**Trypanosoma cruzi TCDM_11671, Uncharacterized protein**

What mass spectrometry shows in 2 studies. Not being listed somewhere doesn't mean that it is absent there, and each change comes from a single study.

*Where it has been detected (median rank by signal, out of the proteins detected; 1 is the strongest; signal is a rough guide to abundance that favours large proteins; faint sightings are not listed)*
- cultured cells — no. 1400 of 3400 (2 studies, 1400 to 1500)
- cultured cells (Trypanosoma cruzi with Rattus norvegicus) — no. 1600 of 3100 (1 study)

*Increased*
- metacyclic trypomastigotes vs epimastigotes — Trypanosoma cruzi Sylvio X10 metacyclic trypomastigotes purified from culture vs Trypanosoma cruzi Sylvio X10 epimastigotes from axenic culture — 2.7× (n=4)
- cell-derived trypomastigotes vs epimastigotes — Trypanosoma cruzi Sylvio X10 cell culture-derived trypomastigotes from infected H9-C2 cardiomyocyte cultures vs Trypanosoma cruzi Sylvio X10 epimastigotes from axenic culture — 1.9× (n=4)